== TCA cycle and related organic acids in lung of sedentary adult male F344 rats ==

This panel comes from lungs of adult male Fischer 344 rats kept as sedentary controls alongside an eight-week progressive treadmill training programme. The control rats were placed on a non-moving treadmill on the same schedule as the trained group. Tissue powder was analysed by targeted gas chromatography–mass spectrometry with isotope internal standards for Krebs cycle intermediates and associated acids, including lactate, glutamate and aspartate.

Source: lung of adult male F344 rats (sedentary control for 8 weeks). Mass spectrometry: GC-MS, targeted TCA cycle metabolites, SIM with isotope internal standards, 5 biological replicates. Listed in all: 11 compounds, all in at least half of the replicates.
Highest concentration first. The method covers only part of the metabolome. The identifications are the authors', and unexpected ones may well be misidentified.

Glutamic acid; Lactic acid; Aspartic acid; Citric acid; Malic acid; Fumaric acid; Succinic acid; 2-Oxoglutaric acid; Isocitric acid; cis-Aconitic acid; 2-Hydroxyglutaric acid.